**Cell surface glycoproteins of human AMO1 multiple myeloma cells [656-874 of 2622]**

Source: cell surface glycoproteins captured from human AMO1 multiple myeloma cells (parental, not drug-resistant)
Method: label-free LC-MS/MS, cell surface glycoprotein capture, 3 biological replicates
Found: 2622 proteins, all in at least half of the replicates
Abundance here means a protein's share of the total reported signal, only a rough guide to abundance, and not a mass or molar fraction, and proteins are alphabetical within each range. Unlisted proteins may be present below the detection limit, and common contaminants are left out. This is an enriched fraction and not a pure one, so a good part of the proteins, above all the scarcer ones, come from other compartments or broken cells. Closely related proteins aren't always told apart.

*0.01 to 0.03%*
gene name	protein id	protein name	annotated in
ACP1	P24666	Low molecular weight phosphotyrosine protein phosphatase	cytoplasm
ACSL3	O95573	Fatty acid CoA ligase Acsl3	mitochondrion and peroxisome
ADAM17	P78536	Disintegrin and metalloproteinase domain-containing protein 17	cell membrane
ADAM22	Q9P0K1	Disintegrin and metalloproteinase domain-containing protein 22	cell membrane and cell projection
AHCTF1	Q8WYP5	Protein ELYS	cytoplasm and nucleus
AIMP2	Q13155	Aminoacyl tRNA synthase complex-interacting multifunctional protein 2	cytoplasm and cytosol
ALDH1B1	P30837	Aldehyde dehydrogenase X, mitochondrial	mitochondrion
ALG5	Q9Y673	Dolichyl-phosphate beta-glucosyltransferase	endoplasmic reticulum
AP1M1	Q9BXS5	AP-1 complex subunit mu-1	Golgi and cytoplasmic vesicle
AP2B1	P63010	AP-2 complex subunit beta	cell membrane and membrane
AP3D1	O14617	AP-3 complex subunit delta-1	cytoplasm and Golgi
AP3M1	Q9Y2T2	AP-3 complex subunit mu-1	Golgi and cytoplasmic vesicle membrane
ARHGAP45	Q92619	Rho GTPase-activating protein 45	cytoplasm and cell projection
ARID1A	O14497	AT-rich interactive domain-containing protein 1A	nucleus
ARL1	P40616	ADP-ribosylation factor-like protein 1	Golgi and membrane
ASS1	P00966	Argininosuccinate synthase	cytoplasm and cytosol
ATP11B	Q9Y2G3	Phospholipid-transporting ATPase IF	recycling endosome membrane and early endosome
ATP6V0A1	Q93050	V-type proton ATPase 116 kDa subunit a 1	cytoplasmic vesicle and clathrin-coated vesicle membrane
ATP6V1A	P38606	V-type proton ATPase catalytic subunit A	cytoplasm and cytosol
ATP7A	Q04656	Copper-transporting ATPase 1	Golgi and cell membrane
CCAR2	Q8N163	Cell cycle and apoptosis regulator protein 2	nucleus and cytoplasm
CCR10	P46092	C-C chemokine receptor type 10	cell membrane
CD63	P08962	CD63 antigen	cell membrane and lysosome
CD99	P14209	CD99 antigen	membrane
CHCHD3	Q9NX63	MICOS complex subunit MIC19	mitochondrion and cytoplasm
CKAP5	Q14008	Cytoskeleton-associated protein 5	cytoplasm and cytoskeleton
CLDND1	Q9NY35	Claudin domain-containing protein 1	cell junction and tight junction
CLN6	Q9NWW5	Ceroid-lipofuscinosis neuronal protein 6	endoplasmic reticulum
CLPTM1	O96005	Putative lipid scramblase CLPTM1	membrane
CNDP2	Q96KP4	Cytosolic non-specific dipeptidase	cytoplasm
CNNM4	Q6P4Q7	Metal transporter CNNM4	cell membrane
COPE	O14579	Coatomer subunit epsilon	cytoplasm and Golgi
COQ8A	Q8NI60	Atypical kinase COQ8A, mitochondrial	mitochondrion
COX6A1	P12074	Cytochrome c oxidase subunit 6A1, mitochondrial	mitochondrion
COX6C	P09669	Cytochrome c oxidase subunit 6C	mitochondrion
COX7A2	P14406	Cytochrome c oxidase subunit 7A2, mitochondrial	mitochondrion
CPSF3	Q9UKF6	Cleavage and polyadenylation specificity factor subunit 3	nucleus
CS	O75390	Citrate synthase, mitochondrial	mitochondrion
CSNK2A1/CSNK2A3	P68400	Casein kinase II subunit alpha	nucleus
CTBP1	Q13363	C-terminal-binding protein 1	cytoplasm and nucleus
CTR9	Q6PD62	RNA polymerase-associated protein CTR9 homolog	nucleus
CUL4A	Q13619	Cullin-4A	
CYBA	P13498	Cytochrome b-245 light chain	cell membrane
DDX18	Q9NVP1	ATP-dependent RNA helicase DDX18	nucleus and nucleolus
DDX19A	Q9NUU7	ATP-dependent RNA helicase DDX19A	cytoplasm and nucleus
DDX47	Q9H0S4	Probable ATP-dependent RNA helicase DDX47	nucleus and nucleolus
DIAPH1	O60610	Protein diaphanous homolog 1	cell membrane and cell projection
DLD	P09622	Dihydrolipoyl dehydrogenase, mitochondrial	mitochondrion and nucleus
DNAJC13	O75165	DnaJ homolog subfamily C member 13	early endosome and early endosome membrane
EEF1E1	O43324	Eukaryotic translation elongation factor 1 epsilon-1	cytoplasm and cytosol
EFHD2	Q96C19	EF-hand domain-containing protein D2	membrane raft
EIF3L	Q9Y262	Eukaryotic translation initiation factor 3 subunit L	cytoplasm
EIF4G1	Q04637	Eukaryotic translation initiation factor 4 gamma 1	cytoplasm and nucleus
EIF5B	O60841	Eukaryotic translation initiation factor 5B	cytoplasm
ENTPD1	P49961	Ectonucleoside triphosphate diphosphohydrolase 1	membrane and caveola
EP400	Q96L91	E1A-binding protein p400	nucleus
ERGIC2	Q96RQ1	Endoplasmic reticulum-Golgi intermediate compartment protein 2	endoplasmic reticulum and Golgi
ERGIC3	Q9Y282	Endoplasmic reticulum-Golgi intermediate compartment protein 3	endoplasmic reticulum and Golgi
ERP29	P30040	Endoplasmic reticulum resident protein 29	endoplasmic reticulum and melanosome
ESYT2	A0FGR8	Extended synaptotagmin-2	cell membrane and endoplasmic reticulum
FAM234A	Q9H0X4	Protein FAM234A	membrane
FASTKD5	Q7L8L6	FAST kinase domain-containing protein 5, mitochondrial	mitochondrion
FEN1	P39748	Flap endonuclease 1	nucleus and nucleolus
FLOT1	O75955	Flotillin-1	cell membrane and endosome
GCDH	Q92947	Glutaryl-CoA dehydrogenase, mitochondrial	mitochondrion
GLG1	Q92896	Golgi apparatus protein 1	Golgi and cytoplasm
GNL2	Q13823	Nucleolar GTP-binding protein 2	nucleus and nucleolus
GOT2	P00505	Aspartate aminotransferase, mitochondrial	mitochondrion and cell membrane
GPAA1	O43292	GPI-anchor transamidase component GPAA1	endoplasmic reticulum
GPR89B/GPR89A	P0CG08	Golgi pH regulator B	Golgi
GTF3C1	Q12789	General transcription factor 3C polypeptide 1	nucleus
HACD3	Q9P035	Very-long-chain (3R)-3-hydroxyacyl-CoA dehydratase 3	endoplasmic reticulum
HAX1	O00165	HCLS1-associated protein X-1	mitochondrion and endoplasmic reticulum
HDAC1	Q13547	Histone deacetylase 1	nucleus
HDHD5	Q9BXW7	Haloacid dehalogenase-like hydrolase domain-containing 5	
HLA-DPA1	P20036	HLA class II histocompatibility antigen, DP alpha 1 chain	cell membrane and endoplasmic reticulum
HLTF	Q14527	Helicase-like transcription factor	cytoplasm and nucleus
HNRNPD	Q14103	Heterogeneous nuclear ribonucleoprotein D0	nucleus and cytoplasm
HNRNPH3	P31942	Heterogeneous nuclear ribonucleoprotein H3	nucleus
HNRNPR	O43390	Heterogeneous nuclear ribonucleoprotein R	nucleus and microsome
HNRNPUL2	Q1KMD3	Heterogeneous nuclear ribonucleoprotein U-like protein 2	nucleus
HSD17B10	Q99714	3-hydroxyacyl-CoA dehydrogenase type-2	mitochondrion
HSP90AB2P	Q58FF8	Putative heat shock protein HSP 90-beta 2	cytoplasm
IARS2	Q9NSE4	Isoleucine--tRNA ligase, mitochondrial	mitochondrion
IMPDH2	P12268	Inosine-5'-monophosphate dehydrogenase 2	cytoplasm and nucleus
INPP5D	Q92835	Phosphatidylinositol 3,4,5-trisphosphate 5-phosphatase 1	cytoplasm and cell membrane
INTS1	Q8N201	Integrator complex subunit 1	nucleus
IPO4	Q8TEX9	Importin-4	cytoplasm and nucleus
IPO7	O95373	Importin-7	cytoplasm and nucleus
IPO9	Q96P70	Importin-9	cytoplasm and nucleus
IQGAP2	Q13576	Ras GTPase-activating-like protein IQGAP2	
JCHAIN	P01591	Immunoglobulin J chain	secreted
KCNA2/KCNA1	P16389	Potassium voltage-gated channel subfamily A member 2	cell membrane and membrane
KHSRP	Q92945	Far upstream element-binding protein 2	nucleus and cytoplasm
LAS1L	Q9Y4W2	Ribosomal biogenesis protein LAS1L	nucleus and nucleolus
LDLR	P01130	Low-density lipoprotein receptor	cell membrane and membrane
LIG3	P49916	DNA ligase 3	mitochondrion and nucleus
LMNB1	P20700	Lamin-B1	nucleus
MDN1	Q9NU22	Midasin	nucleus and nucleolus
MRPS31	Q92665	Small ribosomal subunit protein mS31	mitochondrion
MSN	P26038	Moesin	cell membrane and cytoplasm
MTCH2	Q9Y6C9	Mitochondrial carrier homolog 2	mitochondrion
MYL6	P60660	Myosin light polypeptide 6	
MYO18A	Q92614	Unconventional myosin-XVIIIa	Golgi and cytoplasm
NCAPH	Q15003	Condensin complex subunit 2	nucleus and cytoplasm
NCR3LG1	Q68D85	Natural cytotoxicity triggering receptor 3 ligand 1	cell membrane
NCSTN	Q92542	Nicastrin	membrane and cytoplasmic vesicle membrane
NDUFA12	Q9UI09	NADH dehydrogenase [ubiquinone] 1 alpha subcomplex subunit 12	mitochondrion
NDUFA5	Q16718	NADH dehydrogenase [ubiquinone] 1 alpha subcomplex subunit 5	mitochondrion
NDUFA6	P56556	NADH dehydrogenase [ubiquinone] 1 alpha subcomplex subunit 6	mitochondrion
NDUFB10	O96000	NADH dehydrogenase [ubiquinone] 1 beta subcomplex subunit 10	mitochondrion
NDUFV2	P19404	NADH dehydrogenase [ubiquinone] flavoprotein 2, mitochondrial	mitochondrion
NKRF	O15226	NF-kappa-B-repressing factor	nucleus and nucleolus
NOL9	Q5SY16	Polynucleotide 5'-hydroxyl-kinase NOL9	nucleus and nucleolus
NRXN1	Q9ULB1	Neurexin-1	presynaptic cell membrane
NUP160	Q12769	Nuclear pore complex protein Nup160	nucleus and nuclear pore complex
NUP98	P52948	Nuclear pore complex protein Nup98-Nup96	nucleus and nuclear pore complex
OSBPL8	Q9BZF1	Oxysterol-binding protein-related protein 8	endoplasmic reticulum and nucleus
OXCT1	P55809	Succinyl-CoA:3-ketoacid coenzyme A transferase 1, mitochondrial	mitochondrion
OXSR1	O95747	Serine/threonine-protein kinase OSR1	cytoplasm
PAICS	P22234	Bifunctional phosphoribosylaminoimidazole carboxylase/phosphoribosylaminoimidazole succinocarboxamide synthetase	
PBRM1	Q86U86	Protein polybromo-1	nucleus
PDCD6	O75340	Programmed cell death protein 6	endoplasmic reticulum and cytoplasmic vesicle
PELP1	Q8IZL8	Proline-, glutamic acid- and leucine-rich protein 1	nucleus and nucleolus
PGK1	P00558	Phosphoglycerate kinase 1	cytoplasm and cytosol
PGM2	Q96G03	Phosphopentomutase	cytoplasm and cytosol
PIGT	Q969N2	GPI-anchor transamidase component PIGT	endoplasmic reticulum
POGZ	Q7Z3K3	Pogo transposable element with ZNF domain	nucleus and chromosome
PPM1G	O15355	Protein phosphatase 1G	cytoplasm and membrane
PPP1CA	P62136	Serine/threonine-protein phosphatase PP1-alpha catalytic subunit	cytoplasm and nucleus
PPP2R1A	P30153	Serine/threonine-protein phosphatase 2A 65 kDa regulatory subunit A alpha isoform	cytoplasm and nucleus
PSMC3	P17980	26S proteasome regulatory subunit 6A	cytoplasm and nucleus
PSMD1	Q99460	26S proteasome non-ATPase regulatory subunit 1	
PSMD12	O00232	26S proteasome non-ATPase regulatory subunit 12	
PSMD13	Q9UNM6	26S proteasome non-ATPase regulatory subunit 13	
PSMD14	O00487	26S proteasome non-ATPase regulatory subunit 14	
PYGB	P11216	Glycogen phosphorylase, brain form	
RAB1B/RAB1C	Q9H0U4	Ras-related protein Rab-1B	cytoplasm and membrane
RAB6A	P20340	Ras-related protein Rab-6A	Golgi and cytoplasmic vesicle
RABL3	Q5HYI8	Rab-like protein 3	
RAD21	O60216	Double-strand-break repair protein rad21 homolog	nucleus and chromosome
RAD50	Q92878	DNA repair protein RAD50	nucleus and chromosome
RAP1A/RAP1B/RAP1BL	P62834	Ras-related protein Rap-1A	cell membrane and cytoplasm
RASAL3	Q86YV0	RAS protein activator like-3	cytoplasm and cell cortex
RBM15	Q96T37	RNA-binding protein 15	nucleus and nucleoplasm
RER1	O15258	Protein RER1	Golgi
RFC5	P40937	Replication factor C subunit 5	nucleus
RFT1	Q96AA3	Man(5)GlcNAc(2)-PP-dolichol translocation protein RFT1	endoplasmic reticulum
RPL30	P62888	Large ribosomal subunit protein eL30	cytoplasm
RPL35	P42766	Large ribosomal subunit protein uL29	cytoplasm
RPL36A	P83881	Large ribosomal subunit protein eL42	cytoplasm
RPL7L1	Q6DKI1	Ribosomal protein uL30-like	
RPLP1	P05386	Large ribosomal subunit protein P1	
RPS25	P62851	Small ribosomal subunit protein eS25	cytoplasm
RPS27L	Q71UM5	Ribosomal protein eS27-like	
RSL1D1	O76021	Ribosomal L1 domain-containing protein 1	nucleus and nucleolus
RUVBL1	Q9Y265	RuvB-like 1	nucleus and nucleoplasm
RUVBL2	Q9Y230	RuvB-like 2	nucleus and nucleoplasm
SAE1	Q9UBE0	SUMO-activating enzyme subunit 1	nucleus
SAMHD1	Q9Y3Z3	Deoxynucleoside triphosphate triphosphohydrolase SAMHD1	nucleus and chromosome
SART3	Q15020	Spliceosome associated factor 3, U4/U6 recycling protein	nucleus and nucleoplasm
SEC11A	P67812	Signal peptidase complex catalytic subunit SEC11A	endoplasmic reticulum
SEC11C	Q9BY50	Signal peptidase complex catalytic subunit SEC11C	endoplasmic reticulum
SEC31A	O94979	Protein transport protein Sec31A	cytoplasm and cytoplasmic vesicle
SEH1L	Q96EE3	Nucleoporin SEH1	chromosome and centromere
SEL1L	Q9UBV2	Protein sel-1 homolog 1	endoplasmic reticulum
SEMA4B	Q9NPR2	Semaphorin-4B	membrane
SERPINH1	P50454	Serpin H1	endoplasmic reticulum
SF3A1	Q15459	Splicing factor 3A subunit 1	nucleus
SF3A3	Q12874	Splicing factor 3A subunit 3	nucleus
SF3B2	Q13435	Splicing factor 3B subunit 2	nucleus
SKIC3	Q6PGP7	Superkiller complex protein 3	cytoplasm and nucleus
SLC19A1	P41440	Reduced folate transporter	cell membrane and apical cell membrane
SLC20A2	Q08357	Sodium-dependent phosphate transporter 2	cell membrane and apical cell membrane
SLC25A19	Q9HC21	Mitochondrial thiamine pyrophosphate carrier	mitochondrion
SLC35B2	Q8TB61	Adenosine 3'-phospho 5'-phosphosulfate transporter 1	Golgi
SLC44A1	Q8WWI5	Choline transporter-like protein 1	cell membrane and mitochondrion
SLC9A1	P19634	Sodium/hydrogen exchanger 1	cell membrane and basolateral cell membrane
SMARCC2	Q8TAQ2	SWI/SNF complex subunit SMARCC2	nucleus
SMPD4	Q9NXE4	Sphingomyelin phosphodiesterase 4	endoplasmic reticulum and Golgi
SNRPD2	P62316	Small nuclear ribonucleoprotein Sm D2	cytoplasm and cytosol
SNRPN/SNRPB	P63162	Small nuclear ribonucleoprotein-associated protein N	nucleus
SRP72	O76094	Signal recognition particle subunit SRP72	cytoplasm and endoplasmic reticulum
SRSF3	P84103	Serine/arginine-rich splicing factor 3	nucleus and cytoplasm
SRSF7	Q16629	Serine/arginine-rich splicing factor 7	nucleus and cytoplasm
SSRP1	Q08945	FACT complex subunit SSRP1	nucleus and nucleolus
STAG2	Q8N3U4	Cohesin subunit SA-2	nucleus and chromosome
STOM	P27105	Stomatin	cell membrane and cytoplasm
STOML2	Q9UJZ1	Stomatin-like protein 2, mitochondrial	cell membrane and mitochondrion
SUCLG2	Q96I99	Succinate--CoA ligase [GDP-forming] subunit beta, mitochondrial	mitochondrion
SUPT5H	O00267	Transcription elongation factor SPT5	nucleus
SURF4	O15260	Surfeit locus protein 4	endoplasmic reticulum and Golgi
SYMPK	Q92797	Symplekin	cytoplasm and cytoskeleton
TARDBP	Q13148	TAR DNA-binding protein 43	nucleus and cytoplasm
THOC2	Q8NI27	THO complex subunit 2	nucleus and cytoplasm
THRAP3	Q9Y2W1	Thyroid hormone receptor-associated protein 3	nucleus and nucleoplasm
TMED9	Q9BVK6	Transmembrane emp24 domain-containing protein 9	endoplasmic reticulum and Golgi
TMEM165	Q9HC07	Putative divalent cation/proton antiporter TMEM165	Golgi
TNFRSF10A	O00220	Tumor necrosis factor receptor superfamily member 10A	cell membrane and membrane raft
TNFRSF8	P28908	Tumor necrosis factor receptor superfamily member 8	cell membrane and cytoplasm
TOMM40	O96008	Mitochondrial import receptor subunit TOM40 homolog	mitochondrion
TOMM70	O94826	Mitochondrial import receptor subunit TOM70	mitochondrion
TOP3A	Q13472	DNA topoisomerase 3-alpha	mitochondrion
TUBG1/TUBG2	P23258	Tubulin gamma-1 chain	cytoplasm and cytoskeleton
TUBGCP3	Q96CW5	Gamma-tubulin complex component 3	cytoplasm and cytoskeleton
U2AF1/U2AF1L4	Q01081	Splicing factor U2AF 35 kDa subunit	nucleus
UBA1	P22314	Ubiquitin-like modifier-activating enzyme 1	cytoplasm and mitochondrion
UBA2	Q9UBT2	SUMO-activating enzyme subunit 2	cytoplasm and nucleus
UCK2	Q9BZX2	Uridine-cytidine kinase 2	
URB1	O60287	Nucleolar pre-ribosomal-associated protein 1	nucleus and nucleolus
USP7	Q93009	Ubiquitin carboxyl-terminal hydrolase 7	nucleus and cytoplasm
UTP6	Q9NYH9	U3 small nucleolar RNA-associated protein 6 homolog	nucleus and nucleolus
VAV1	P15498	Proto-oncogene vav	
VCP	P55072	Transitional endoplasmic reticulum ATPase	cytoplasm and cytosol
WASHC5	Q12768	WASH complex subunit 5	cytoplasm and cytosol
XAB2	Q9HCS7	Pre-mRNA-splicing factor SYF1	nucleus
XPO5	Q9HAV4	Exportin-5	nucleus and cytoplasm
XRN2	Q9H0D6	5'-3' exoribonuclease 2	nucleus and nucleolus
ZC3H18	Q86VM9	Zinc finger CCCH domain-containing protein 18	nucleus